Title: tmed3 (Transmembrane emp24 domain-containing protein 3 precursor) in Danio rerio

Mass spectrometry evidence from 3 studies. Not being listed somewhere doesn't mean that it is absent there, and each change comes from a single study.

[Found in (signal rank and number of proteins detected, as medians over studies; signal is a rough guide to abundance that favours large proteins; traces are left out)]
liver — rank 2200 of 5200 (1 study)
embryo — rank 2500 of 3800 (1 study)
larval trunk — rank 3400 of 6800 (1 study)